## GET4 – Guided entry of tail-anchored proteins factor 4 in Chlorocebus sabaeus [A0A0D9RY83]

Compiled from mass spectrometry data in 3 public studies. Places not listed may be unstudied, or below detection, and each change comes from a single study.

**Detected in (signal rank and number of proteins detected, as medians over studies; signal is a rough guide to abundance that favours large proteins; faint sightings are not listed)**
COS-7 cells	no. 3900 of 7900 (1 study)
Vero E6 cells (Chlorocebus sabaeus with Severe acute respiratory syndrome coronavirus 2)	no. 3300 of 5300 (2 studies, 2700 to 3900)
Vero E6 cells	no. 4100 of 6100 (1 study)